Arabitol

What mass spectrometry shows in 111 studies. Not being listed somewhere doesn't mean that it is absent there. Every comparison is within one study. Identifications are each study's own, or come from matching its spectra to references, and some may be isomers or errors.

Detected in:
blood plasma (Homo sapiens) | 13 studies
liver (Mus musculus) | 12 studies
blood serum (Mus musculus) | 11 studies
heart (Mus musculus) | 5 studies
blood serum (Homo sapiens) | 4 studies
urine (Homo sapiens) | 4 studies
blood plasma (Mus musculus) | 4 studies
bone marrow-derived macrophages (Mus musculus) | 3 studies
brain (Mus musculus) | 3 studies
saliva (Homo sapiens) | 2 studies
U2OS cells (Homo sapiens) | 2 studies
red blood cells (Homo sapiens) | 2 studies
embryo (Hordeum vulgare) | 2 studies
lung (Mus musculus) | 2 studies
urine (Mus musculus) | 2 studies
skeletal muscle (Mus musculus) | 2 studies
hippocampus (Mus musculus) | 2 studies
cecal contents (Mus musculus) | 2 studies
spleen (Mus musculus) | 2 studies
bulb (Allium sativum) | 1 study
inflorescence (Arabidopsis thaliana) | 1 study
leaf (Arabidopsis thaliana) | 1 study
root (Arabidopsis thaliana) | 1 study
cultured cells (Beauveria bassiana) | 1 study
blood serum (Bos indicus) | 1 study
milk (Capra hircus) | 1 study
whole larvae (Centroptilum triangulifer) | 1 study
cultured cells (Chlamydomonas reinhardtii) | 1 study
brain (Danio rerio) | 1 study
eye (Danio rerio) | 1 study
fin (Danio rerio) | 1 study
heart (Danio rerio) | 1 study
intestine (Danio rerio) | 1 study
liver (Danio rerio) | 1 study
muscle (Danio rerio) | 1 study
blood serum (Danio rerio) | 1 study
fruit (Eriobotrya japonica) | 1 study
cultured cells (Escherichia coli) | 1 study
fruit (Fragaria x ananassa) | 1 study
scalp (Homo sapiens) | 1 study
K562 cells (Homo sapiens) | 1 study
cerebrospinal fluid (Homo sapiens) | 1 study
liver (Homo sapiens) | 1 study
feces (Homo sapiens with microbial community) | 1 study
platelets (Homo sapiens) | 1 study
intestinal lumen (Homo sapiens) | 1 study
stool (Homo sapiens) | 1 study
A375 cells (Homo sapiens) | 1 study
cerebellum (Homo sapiens) | 1 study
inferior temporal gyrus (Homo sapiens) | 1 study
A549 cells (Homo sapiens) | 1 study
iPSC-derived microglia (Homo sapiens) | 1 study
blood (Homo sapiens) | 1 study
HEK293T cells (Homo sapiens) | 1 study
glioma stem cells (Homo sapiens) | 1 study
leaf (Lactuca sativa) | 1 study
seed (Lens culinaris) | 1 study
liver (Macaca fascicularis) | 1 study
blood serum (Macaca fascicularis) | 1 study
hepatic portal vein serum (Macaca fascicularis) | 1 study
fruit (Malus domestica) | 1 study
brain (Mesocricetus auratus) | 1 study
cultured cells (Mortierella alpina) | 1 study
bone marrow (Mus musculus) | 1 study
hindbrain (Mus musculus) | 1 study
blood serum (Mus musculus with Pseudomonas aeruginosa) | 1 study
urine (Mus musculus with Clostridium sporogenes) | 1 study
cecal contents (Mus musculus with Bacteroides thetaiotaomicron with Clostridium sporogenes with Escherichia coli) | 1 study
cecal contents (Mus musculus with Bacteroides thetaiotaomicron) | 1 study
cecal contents (Mus musculus with Clostridium sporogenes) | 1 study
cecal contents (Mus musculus with Citrobacter portucalensis) | 1 study
feces (Mus musculus with Bacteroides thetaiotaomicron) | 1 study
feces (Mus musculus with Clostridium sporogenes) | 1 study
blood serum (Mus musculus with Bacteroides thetaiotaomicron with Collinsella aerofaciens with Eubacterium rectale with Parabacteroides distasonis with Edwardsiella tarda) | 1 study
blood serum (Mus musculus with Anaerostipes sp.) | 1 study
blood serum (Mus musculus with Citrobacter portucalensis) | 1 study
urine (Mus musculus with Citrobacter portucalensis) | 1 study
kidney (Mus musculus) | 1 study
hypothalamus (Mus musculus) | 1 study
medulla (Mus musculus) | 1 study
midbrain (Mus musculus) | 1 study
olfactory bulb (Mus musculus) | 1 study
pons (Mus musculus) | 1 study
thalamus (Mus musculus) | 1 study
basal ganglia (Mus musculus) | 1 study
red blood cells (Mus musculus) | 1 study
feces (Mus musculus) | 1 study
duodenum (Mus musculus) | 1 study
heart ventricle (Mus musculus) | 1 study
subcutaneous adipose tissue (Mus musculus) | 1 study
blood CD8+ T cells (Mus musculus) | 1 study
cecal contents (Mus musculus with Eggerthella lenta) | 1 study
large intestine contents (Mus musculus) | 1 study
large intestine contents (Mus musculus with Eggerthella lenta) | 1 study
small intestine contents (Mus musculus) | 1 study
small intestine contents (Mus musculus with Eggerthella lenta) | 1 study
peripheral blood mononuclear cells (Mus musculus) | 1 study
liver macrophages (Mus musculus) | 1 study
bone marrow-derived macrophages (Mus musculus with Escherichia coli) | 1 study
leaf (Nicotiana tabacum) | 1 study
leaf (Nicotiana tabacum with Cucumber mosaic virus) | 1 study
leaf (Ocimum basilicum) | 1 study
whole plant (Oryza sativa) | 1 study
leaf (Panicum maximum) | 1 study
fruit (Phoenix dactylifera) | 1 study
heart (Rattus norvegicus) | 1 study
liver (Rattus norvegicus) | 1 study
blood serum (Rattus norvegicus) | 1 study
urine (Rattus norvegicus) | 1 study
cerebral cortex (Rattus norvegicus) | 1 study
fruit (Solanum lycopersicum) | 1 study
cultured cells (Staphylococcus aureus) | 1 study
feces (Sus scrofa) | 1 study
feces (Sus scrofa with Escherichia coli) | 1 study
blood plasma (Sus scrofa) | 1 study
cultured cells (Toxoplasma gondii) | 1 study
cultured cells (Trypanosoma brucei brucei) | 1 study
wine (Vitis vinifera) | 1 study
kernel (Zea mays) | 1 study
feces (microbial community with Mus musculus) | 1 study
cultured cells (microbial community) | 1 study

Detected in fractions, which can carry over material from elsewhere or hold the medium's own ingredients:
egg, polar extract (Apis mellifera) | 1 study
cultured cells, culture medium (Eggerthella lenta) | 1 study
reactor water, culture medium (microbial community) | 1 study

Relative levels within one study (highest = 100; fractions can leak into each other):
Mus musculus: olfactory bulb 100, basal ganglia 85, cerebral cortex 84, cerebellum 74, down to hypothalamus 40

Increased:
human A549 lung cancer cells with doxycycline-inducible NRF2 shRNA and shRNA-resistant full-length NRF2 | doxycycline (endogenous NRF2 knockdown, full-length NRF2 rescue) vs no doxycycline | 1.7-fold (n=4)
plasma of male Yorkshire swine | DCBI injury and hemorrhagic shock vs sham, 0 min after end of shock | 3-fold (n=5)
plasma of male Yorkshire swine | DCBI injury and hemorrhagic shock vs sham, 120 min after end of shock | 2.1-fold (n=5)
plasma of male Yorkshire swine | Zone 1 REBOA vs DCBI without REBOA, 240 min after end of shock | 2.4-fold (n=5)
heart of symptomatic mice | CHCHD10 S59L/+ knock-in vs wild type | 1.7-fold (n=12)
liver of adult male C57BL/6J mice | CSF1-Fc vs saline, both after 24 h fast | 1.8-fold (n=4)
leukodepleted packed red blood cells from healthy adult donors in ACD-A/AS-3 additive solution, cold-stored | 42 days of cold storage vs 1 day | 1.9-fold (n=6)
seeds of Lens culinaris cv. Anicia | early imbibition at 25°C (12 h) vs dry seeds | 1.7-fold (n=3)
shoots of Arabidopsis thaliana accession Bur-0 | nitrogen deficiency vs nitrogen sufficient, both well watered | 3.8-fold (n=7)
shoots of Arabidopsis thaliana accession Cvi-0 | nitrogen deficiency vs nitrogen sufficient, both well watered | 3-fold (n=7)
shoots of Arabidopsis thaliana accession Cvi-0 | combined drought and nitrogen deficiency vs well watered nitrogen sufficient | 1.5-fold (n=8)

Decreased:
serum of 15-month-old male mice | 16 h fast vs fed, wild type | 1.8-fold (n=6)
serum of 15-month-old male mice | 16 h fast vs fed, SIRT1 overexpression | 1.6-fold (n=7)
serum of 15-month-old male mice | 16 h fast vs fed, SIRT6 overexpression | 1.7-fold (n=6)
serum of adult male mice | 24 h fasted vs fed, both saline-treated | 1.7-fold (n=4)
cecal contents of gnotobiotic Swiss Webster mice colonized with B. thetaiotaomicron, C. sporogenes and E. coli | wild-type C. difficile R20291 infection vs uninfected | 41-fold (n=4)
cecal contents of gnotobiotic Swiss Webster mice colonized with B. thetaiotaomicron, C. sporogenes and E. coli | toxin-deficient C. difficile R20291 infection vs uninfected | 73-fold (n=4)
cecum content of 12-week-old mice | simplified microbiota colonization vs germ-free | 2.8-fold (n=8)
cecum content of 12-week-old mice | SPF microbiota colonization vs germ-free | 41-fold (n=7)
cells of Staphylococcus aureus hVISA strain MM66 | VISA mutant 3 vs parent strain MM66 | 8.6-fold (n=3)
cultured bloodstream-form Trypanosoma brucei brucei strain 427 cells | MIPS15 (1 µM, 5 h) vs DMSO | 1.6-fold (n=4)
heart of adult mice | 11 Gy irradiation vs no irradiation, both saline-infused | 2.2-fold (n=4)
heart of adult mice | 10 Gy irradiation vs no irradiation, both iron-infused | 1.7-fold (n=5)
human K562 cells | 1000 nM methotrexate (24 h) vs vehicle | 2.3-fold (n=10)
kidney of adult male C57BL/6 mice 21 days after unilateral renal surgery | ischemia-reperfusion injury vs sham | 3.6-fold (n=4)
kidney of adult male C57BL/6 mice | ischemia-reperfusion injury vs sham | 5.9-fold (n=4)
liver of adult male C57BL/6J mice | 24 h fasted vs fed, both saline-treated | 2.5-fold (n=4)
spleen of aged C57BL/6 mice | Berkeley sickle cell disease model vs wild type | 2.3-fold (n=8)
spleen of aged C57BL/6 mice | HbbTh3/+ beta-thalassemia model vs wild type | 1.9-fold (n=9)